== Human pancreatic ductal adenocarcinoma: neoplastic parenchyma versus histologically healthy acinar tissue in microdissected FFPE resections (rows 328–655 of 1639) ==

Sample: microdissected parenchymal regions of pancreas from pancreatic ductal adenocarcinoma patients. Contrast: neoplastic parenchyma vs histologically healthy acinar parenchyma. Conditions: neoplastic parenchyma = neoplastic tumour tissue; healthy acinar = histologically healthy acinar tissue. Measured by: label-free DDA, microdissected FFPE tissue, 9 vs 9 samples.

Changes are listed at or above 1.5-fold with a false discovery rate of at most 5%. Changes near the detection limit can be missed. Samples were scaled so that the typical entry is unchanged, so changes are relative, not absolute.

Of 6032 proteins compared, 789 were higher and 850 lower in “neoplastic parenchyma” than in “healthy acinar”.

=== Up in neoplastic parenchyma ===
AKAP8 [O43823]: 3.8-fold, q=0.003; CPXM2 [Q8N436]: 3.8-fold, q=0.03; CARMIL1 [Q5VZK9]: 3.8-fold, q=9e-06; ATP2B2 [Q01814]: 3.8-fold, q=0.0003; SLC4A2 [P04920]: 3.8-fold, q=0.0005; RBM27 [Q9P2N5]: 3.8-fold, q=0.005; IGF2BP2 [Q9Y6M1]: 3.8-fold, q=0.0005; CYTH1 [Q15438]: 3.8-fold, q=0.03; RFLNA [Q6ZTI6]: 3.8-fold, q=0.05; HEATR5A [Q86XA9]: 3.7-fold, q=0.01; PLBD1 [Q6P4A8]: 3.7-fold, q=0.001.
HMGA1 [P17096]: 3.7-fold, q=6e-06; ADSS2 [P30520]: 3.7-fold, q=1e-06; VSIG2 [Q96IQ7]: 3.7-fold, q=0.05; RBM39 [Q14498]: 3.7-fold, q=9e-07; GRN [P28799]: 3.7-fold, q=0.002; LGMN [Q99538]: 3.7-fold, q=0.005; TACC2 [O95359]: 3.7-fold, q=0.02; HMGCS1 [Q01581]: 3.7-fold, q=0.0002; XIAP [P98170]: 3.6-fold, q=0.04; STX3 [Q13277]: 3.6-fold, q=0.03; RFX1 [P22670]: 3.6-fold, q=0.009.
RPL36A [P83881]: 3.6-fold, q=0.01; PLCB3 [Q01970]: 3.6-fold, q=7e-05; EVPL [Q92817]: 3.6-fold, q=5e-05; B4GALT4 [O60513]: 3.6-fold, q=0.01; S100A12 [P80511]: 3.6-fold, q=0.0002; GBP2 [P32456]: 3.6-fold, q=4e-05; S100A16 [Q96FQ6]: 3.6-fold, q=3e-05; UBL7 [Q96S82]: 3.6-fold, q=0.007; GNG7 [O60262]: 3.6-fold, q=0.02; PGM2L1 [Q6PCE3]: 3.6-fold, q=3e-05; REXO4 [Q9GZR2]: 3.6-fold, q=0.02.
ATAD1 [Q8NBU5]: 3.6-fold, q=0.002; MACC1 [Q6ZN28]: 3.6-fold, q=0.03; ADNP [Q9H2P0]: 3.5-fold, q=0.003; RB1 [P06400]: 3.5-fold, q=0.007; ACOT11 [Q8WXI4]: 3.5-fold, q=0.0005; ETV6 [P41212]: 3.5-fold, q=0.01; MBOAT1 [Q6ZNC8]: 3.5-fold, q=0.01; MCM6 [Q14566]: 3.5-fold, q=0.004; FRYL [O94915]: 3.5-fold, q=0.0008; ANXA2 [P07355]: 3.5-fold, q=3e-06; ABCC6 [O95255]: 3.5-fold, q=0.04.
AHR [P35869]: 3.5-fold, q=3e-05; CYP2C18 [P33260]: 3.5-fold, q=0.005; ZNF185 [O15231]: 3.5-fold, q=0.0008; CRLF3 [Q8IUI8]: 3.5-fold, q=0.04; PLCD3 [Q8N3E9]: 3.5-fold, q=0.02; SERPINB5 [P36952]: 3.5-fold, q=2e-05; PDZD8 [Q8NEN9]: 3.5-fold, q=0.004; MCM7 [P33993]: 3.5-fold, q=0.0003; SNRPB2 [P08579]: 3.5-fold, q=0.008; SLC25A24 [Q6NUK1]: 3.5-fold, q=4e-06; MYO7B [Q6PIF6]: 3.4-fold, q=0.0008.
PIGR [P01833]: 3.4-fold, q=0.001; UGT8 [Q16880]: 3.4-fold, q=0.04; BRAT1 [Q6PJG6]: 3.4-fold, q=0.001; CHST4 [Q8NCG5]: 3.4-fold, q=0.01; ACSL5 [Q9ULC5]: 3.4-fold, q=4e-05; NDEL1 [Q9GZM8]: 3.4-fold, q=0.03; TMEM41B [Q5BJD5]: 3.4-fold, q=0.01; CLIC1 [O00299]: 3.3-fold, q=3e-07; MDK [P21741]: 3.3-fold, q=0.003; HMGB3 [O15347]: 3.3-fold, q=0.05; PALM2AKAP2 [Q9Y2D5]: 3.3-fold, q=0.001.
SEL1L3 [Q68CR1]: 3.3-fold, q=0.02; LGALS3 [P17931]: 3.3-fold, q=1e-07; BRD1 [O95696]: 3.3-fold, q=0.04; NEBL [O76041]: 3.3-fold, q=0.006; ACBD5 [Q5T8D3]: 3.3-fold, q=7e-06; PRXL2B [Q8TBF2]: 3.3-fold, q=0.04; ITLN1 [Q8WWA0]: 3.2-fold, q=0.008; NT5DC1 [Q5TFE4]: 3.2-fold, q=0.002; JTB [O76095]: 3.2-fold, q=0.02; LIMA1 [Q9UHB6]: 3.2-fold, q=0.0001; SLC1A5 [Q15758]: 3.2-fold, q=0.001.
CASP10 [Q92851]: 3.2-fold, q=0.02; SULT1C2 [O00338]: 3.2-fold, q=0.01; BCAS1 [O75363]: 3.2-fold, q=0.004; TLCD3A [Q8TBR7]: 3.2-fold, q=0.01; ABHD17C [Q6PCB6]: 3.2-fold, q=0.03; MX1 [P20591]: 3.2-fold, q=0.04; MCM5 [P33992]: 3.2-fold, q=0.001; AKR1B10 [O60218]: 3.2-fold, q=0.0007; HSPA1L [P34931]: 3.2-fold, q=0.04; OMA1 [Q96E52]: 3.2-fold, q=0.05; CD82 [P27701]: 3.2-fold, q=0.02.
GALE [Q14376]: 3.2-fold, q=5e-06; ELANE [P08246]: 3.1-fold, q=0.03; POF1B [Q8WVV4]: 3.1-fold, q=7e-06; MON1B [Q7L1V2]: 3.1-fold, q=0.003; NSDHL [Q15738]: 3.1-fold, q=0.01; LFNG [Q8NES3]: 3.1-fold, q=0.04; ADAP1 [O75689]: 3.1-fold, q=0.01; DCUN1D1 [Q96GG9]: 3.1-fold, q=0.0008; GOLM1 [Q8NBJ4]: 3.1-fold, q=8e-05; MELTF [P08582]: 3.1-fold, q=0.01; DUOX2 [Q9NRD8]: 3.1-fold, q=0.01.
PKM [P14618]: 3.1-fold, q=2e-07; ADAM28 [Q9UKQ2]: 3.1-fold, q=0.04; NEMP1 [O14524]: 3.1-fold, q=0.02; TRAPPC4 [Q9Y296]: 3-fold, q=0.01; REEP3 [Q6NUK4]: 3-fold, q=0.009; PKP3 [Q9Y446]: 3-fold, q=8e-06; AZU1 [P20160]: 3-fold, q=0.05; TFRC [P02786]: 3-fold, q=0.0004; CDCP1 [Q9H5V8]: 3-fold, q=0.004; TOM1 [O60784]: 3-fold, q=8e-05; FRK [P42685]: 3-fold, q=0.02.
CAPS [Q13938]: 3-fold, q=2e-05; MIDEAS [Q6PJG2]: 3-fold, q=0.02; CLTB [P09497]: 3-fold, q=0.0009; RHPN2 [Q8IUC4]: 3-fold, q=0.001; TP53I11 [O14683]: 3-fold, q=0.002; COL8A1 [P27658]: 3-fold, q=0.03; HMGCL [P35914]: 3-fold, q=0.005; VASP [P50552]: 3-fold, q=5e-05; TSPAN15 [O95858]: 3-fold, q=0.0002; VTI1A [Q96AJ9]: 3-fold, q=0.02; ANG [P03950]: 2.9-fold, q=0.002.
IRS1 [P35568]: 2.9-fold, q=0.03; PSMB10 [P40306]: 2.9-fold, q=0.0007; CHAMP1 [Q96JM3]: 2.9-fold, q=0.006; AP1S3 [Q96PC3]: 2.9-fold, q=0.0002; MVK [Q03426]: 2.9-fold, q=0.005; ITM2B [Q9Y287]: 2.9-fold, q=0.04; ALDH3A1 [P30838]: 2.9-fold, q=0.03; REG4 [Q9BYZ8]: 2.9-fold, q=0.05; MEAK7 [Q6P9B6]: 2.9-fold, q=0.008; SH3BGRL3 [Q9H299]: 2.9-fold, q=0.003; PHIP [Q8WWQ0]: 2.9-fold, q=0.002.
IGHV3-43D [P0DP04]: 2.9-fold, q=0.02; BPIFB1 [Q8TDL5]: 2.9-fold, q=0.02; NUCKS1 [Q9H1E3]: 2.9-fold, q=0.001; RRM2 [P31350]: 2.9-fold, q=0.003; AK4 [P27144]: 2.9-fold, q=6e-05; MUC4 [Q99102]: 2.9-fold, q=0.03; CMPK1 [P30085]: 2.9-fold, q=3e-07; CNN2 [Q99439]: 2.9-fold, q=2e-05; MYO5B [Q9ULV0]: 2.9-fold, q=0.006; BRD2 [P25440]: 2.9-fold, q=0.02; RASAL1 [O95294]: 2.9-fold, q=0.009.
CAMK2D [Q13557]: 2.9-fold, q=1e-05; PSMB9 [P28065]: 2.9-fold, q=0.0005; DDX21 [Q9NR30]: 2.9-fold, q=8e-05; GALNT4 [Q8N4A0]: 2.9-fold, q=0.0002; GPD2 [P43304]: 2.8-fold, q=0.0001; FMR1 [Q06787]: 2.8-fold, q=0.0002; CAMSAP3 [Q9P1Y5]: 2.8-fold, q=0.03; CBFB [Q13951]: 2.8-fold, q=2e-05; PLEKHA5 [Q9HAU0]: 2.8-fold, q=3e-05; BIN3 [Q9NQY0]: 2.8-fold, q=0.01; LAD1 [O00515]: 2.8-fold, q=0.0004.
PYGB [P11216]: 2.8-fold, q=4e-07; DDX41 [Q9UJV9]: 2.8-fold, q=0.007; MAP7D1 [Q3KQU3]: 2.8-fold, q=0.02; PLEKHA6 [Q9Y2H5]: 2.8-fold, q=2e-06; NACC1 [Q96RE7]: 2.7-fold, q=0.01; KAT7 [O95251]: 2.7-fold, q=0.03; RAB11FIP5 [Q9BXF6]: 2.7-fold, q=0.002; IFI16 [Q16666]: 2.7-fold, q=0.004; FGD4 [Q96M96]: 2.7-fold, q=0.001; BID [P55957]: 2.7-fold, q=0.0001.

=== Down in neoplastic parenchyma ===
CERS4 [Q9HA82]: 4.4-fold, q=0.01; RMDN3 [Q96TC7]: 4.4-fold, q=1e-05; RPS27L [Q71UM5]: 4.4-fold, q=6e-05; DCDC2 [Q9UHG0]: 4.4-fold, q=0.006; SLC43A1 [O75387]: 4.4-fold, q=0.0009; PTX3 [P26022]: 4.4-fold, q=0.0005; APPL1 [Q9UKG1]: 4.4-fold, q=9e-08; GSTT1 [P30711]: 4.4-fold, q=3e-07; MKNK1 [Q9BUB5]: 4.3-fold, q=0.01; FAM98A [Q8NCA5]: 4.3-fold, q=1e-06; AOX1 [Q06278]: 4.3-fold, q=7e-06; ANPEP [P15144]: 4.3-fold, q=5e-07; BHLHA15 [Q7RTS1]: 4.3-fold, q=2e-05; TBC1D30 [Q9Y2I9]: 4.3-fold, q=0.002; SLC39A14 [Q15043]: 4.2-fold, q=3e-07; AARSD1 [Q9BTE6]: 4.2-fold, q=0.001; PDCD4 [Q53EL6]: 4.2-fold, q=2e-06.
NCLN [Q969V3]: 4.2-fold, q=3e-09; LMF1 [Q96S06]: 4.2-fold, q=0.01; COMTD1 [Q86VU5]: 4.1-fold, q=0.002; P4HB [P07237]: 4.1-fold, q=4e-07; QPRT [Q15274]: 4.1-fold, q=0.002; DAB2 [P98082]: 4.1-fold, q=0.0002; SLC9A1 [P19634]: 4-fold, q=0.0001; TMT1A [Q9H8H3]: 4-fold, q=9e-06; SCAF1 [Q9H7N4]: 4-fold, q=0.009; GGT1 [P19440]: 4-fold, q=0.0002; TMEM214 [Q6NUQ4]: 4-fold, q=8e-05; ARSL [P51690]: 4-fold, q=0.0003; ALDH1L2 [Q3SY69]: 4-fold, q=5e-08; LAMA2 [P24043]: 3.9-fold, q=2e-05; LAMB1 [P07942]: 3.9-fold, q=8e-07; NUDT9 [Q9BW91]: 3.9-fold, q=9e-06; GSTM2 [P28161]: 3.9-fold, q=8e-06.
NADK2 [Q4G0N4]: 3.9-fold, q=0.0001; NUCB2 [P80303]: 3.9-fold, q=0.0003; TRUB1 [Q8WWH5]: 3.9-fold, q=0.002; DHX36 [Q9H2U1]: 3.8-fold, q=2e-05; COL6A2 [P12110]: 3.8-fold, q=3e-05; SORBS2 [O94875]: 3.8-fold, q=0.0002; PABPC4 [Q13310]: 3.8-fold, q=1e-07; TMEM97 [Q5BJF2]: 3.8-fold, q=1e-05; UBA5 [Q9GZZ9]: 3.8-fold, q=6e-05; KCTD14 [Q9BQ13]: 3.8-fold, q=3e-05; TBL2 [Q9Y4P3]: 3.8-fold, q=1e-06; PALMD [Q9NP74]: 3.8-fold, q=0.02; SHPK [Q9UHJ6]: 3.8-fold, q=2e-05; TIMP3 [P35625]: 3.7-fold, q=0.003; OSTC [Q9NRP0]: 3.7-fold, q=6e-07; IL16 [Q14005]: 3.7-fold, q=0.003; PCK2 [Q16822]: 3.7-fold, q=8e-06.
PRDX4 [Q13162]: 3.7-fold, q=8e-06; HBA1 [P69905]: 3.7-fold, q=0.003; MTARC2 [Q969Z3]: 3.7-fold, q=0.0009; CFHR2 [P36980]: 3.7-fold, q=0.02; LTBP3 [Q9NS15]: 3.7-fold, q=0.03; SRBD1 [Q8N5C6]: 3.7-fold, q=3e-05; DCTN2 [Q13561]: 3.7-fold, q=3e-08; MLKL [Q8NB16]: 3.6-fold, q=3e-05; DNAJB11 [Q9UBS4]: 3.6-fold, q=5e-07; RGN [Q15493]: 3.6-fold, q=0.0008; CADM1 [Q9BY67]: 3.6-fold, q=0.03; CPE [P16870]: 3.6-fold, q=0.003; ADA [P00813]: 3.6-fold, q=0.02; GIPC2 [Q8TF65]: 3.6-fold, q=3e-06; PLXNA2 [O75051]: 3.6-fold, q=0.0006; DTNB [O60941]: 3.6-fold, q=0.05; EIF4E3 [Q8N5X7]: 3.6-fold, q=0.02.
SSR1 [P43307]: 3.6-fold, q=8e-08; MCCC1 [Q96RQ3]: 3.6-fold, q=5e-06; ADPRH [P54922]: 3.6-fold, q=0.01; ANXA6 [P08133]: 3.6-fold, q=5e-06; EPB41L4B [Q9H329]: 3.5-fold, q=0.002; MANF [P55145]: 3.5-fold, q=8e-05; CACNA2D1 [P54289]: 3.5-fold, q=0.002; PPT1 [P50897]: 3.5-fold, q=9e-05; HDLBP [Q00341]: 3.5-fold, q=1e-07; CRELD2 [Q6UXH1]: 3.5-fold, q=0.02; ALG5 [Q9Y673]: 3.5-fold, q=4e-06; FABP4 [P15090]: 3.5-fold, q=0.02; PPIB [P23284]: 3.5-fold, q=3e-06; HSPG2 [P98160]: 3.5-fold, q=1e-05; YBX3 [P16989]: 3.4-fold, q=3e-05; FRAS1 [Q86XX4]: 3.4-fold, q=0.0002; SRP54 [P61011]: 3.4-fold, q=6e-06.
SEC63 [Q9UGP8]: 3.4-fold, q=3e-05; H3-3A [P84243]: 3.4-fold, q=0.04; PHPT1 [Q9NRX4]: 3.4-fold, q=7e-07; SMURF1 [Q9HCE7]: 3.4-fold, q=0.04; HDAC6 [Q9UBN7]: 3.4-fold, q=0.009; RPL6 [Q02878]: 3.4-fold, q=2e-07; PSMB5 [P28074]: 3.4-fold, q=3e-05; RPS26 [P62854]: 3.3-fold, q=6e-05; DIS3L2 [Q8IYB7]: 3.3-fold, q=7e-05; CBX1 [P83916]: 3.3-fold, q=0.0002; VRK2 [Q86Y07]: 3.3-fold, q=0.02; FOCAD [Q5VW36]: 3.3-fold, q=8e-05; SEL1L [Q9UBV2]: 3.3-fold, q=6e-05; PEBP1 [P30086]: 3.3-fold, q=4e-06; SRA1 [Q9HD15]: 3.3-fold, q=0.04; DPP8 [Q6V1X1]: 3.3-fold, q=0.001; SUOX [P51687]: 3.3-fold, q=0.006.
FKBP2 [P26885]: 3.3-fold, q=3e-05; USP47 [Q96K76]: 3.3-fold, q=0.002; NFIC [P08651]: 3.3-fold, q=0.002; CAMK1D [Q8IU85]: 3.2-fold, q=8e-05; FAU [P62861]: 3.2-fold, q=2e-06; HBD [P02042]: 3.2-fold, q=0.008; TMEM263 [Q8WUH6]: 3.2-fold, q=0.009; COL18A1 [P39060]: 3.2-fold, q=6e-07; AP1S2 [P56377]: 3.2-fold, q=0.003; RUSF1 [Q96GQ5]: 3.2-fold, q=3e-05; GAMT [Q14353]: 3.2-fold, q=0.0001; GUCY1B1 [Q02153]: 3.2-fold, q=0.006; MAT1A [Q00266]: 3.2-fold, q=0.02; ALG2 [Q9H553]: 3.2-fold, q=0.0008; RRBP1 [Q9P2E9]: 3.2-fold, q=7e-06; GPT2 [Q8TD30]: 3.2-fold, q=0.03; HOGA1 [Q86XE5]: 3.2-fold, q=0.01.
LMAN1 [P49257]: 3.2-fold, q=7e-06; ENPP1 [P22413]: 3.1-fold, q=0.0006; KSR1 [Q8IVT5]: 3.1-fold, q=0.008; RPN2 [P04844]: 3.1-fold, q=9e-07; COL6A3 [P12111]: 3.1-fold, q=5e-05; PRKAR2B [P31323]: 3.1-fold, q=0.03; TAPT1 [Q6NXT6]: 3.1-fold, q=2e-05; WDR81 [Q562E7]: 3.1-fold, q=0.005; C1QA [P02745]: 3.1-fold, q=0.004; SRP68 [Q9UHB9]: 3.1-fold, q=1e-06; FOLR2 [P14207]: 3.1-fold, q=0.007; GIMAP4 [Q9NUV9]: 3.1-fold, q=0.008; EIF2B4 [Q9UI10]: 3.1-fold, q=1e-05; RPL27A [P46776]: 3.1-fold, q=8e-06; TUBB4A [P04350]: 3.1-fold, q=0.001; ARMCX2 [Q7L311]: 3.1-fold, q=0.01; RPL12 [P30050]: 3.1-fold, q=1e-06.
STT3A [P46977]: 3-fold, q=1e-07; SKIC2 [Q15477]: 3-fold, q=0.0002; SEC24D [O94855]: 3-fold, q=0.0001; RFC1 [P35251]: 3-fold, q=0.004; DMD [P11532]: 3-fold, q=7e-06; IRF2BPL [Q9H1B7]: 3-fold, q=0.03; SARS1 [P49591]: 3-fold, q=1e-06; ALG6 [Q9Y672]: 3-fold, q=0.002; RPS4X [P62701]: 3-fold, q=3e-08; ELAPOR1 [Q6UXG2]: 3-fold, q=0.002; SPCS1 [Q9Y6A9]: 3-fold, q=8e-05; CLPTM1L [Q96KA5]: 3-fold, q=0.004; RPS10 [P46783]: 3-fold, q=8e-06; RPL24 [P83731]: 3-fold, q=1e-05; STX5 [Q13190]: 3-fold, q=2e-05; ALDH1L1 [O75891]: 2.9-fold, q=0.02; MPI [P34949]: 2.9-fold, q=0.005.
SEC61B [P60468]: 2.9-fold, q=2e-05; SPTB [P11277]: 2.9-fold, q=0.04; SRPRA [P08240]: 2.9-fold, q=1e-06; LMF2 [Q9BU23]: 2.9-fold, q=6e-05; RPS13 [P62277]: 2.9-fold, q=1e-07; ITGAM [P11215]: 2.9-fold, q=0.008; DDX6 [P26196]: 2.9-fold, q=2e-06; ODAD3 [A5D8V7]: 2.9-fold, q=0.01; RPL36 [Q9Y3U8]: 2.9-fold, q=4e-07; UBA52 [P62987]: 2.9-fold, q=5e-06; RPL22L1 [Q6P5R6]: 2.9-fold, q=0.01.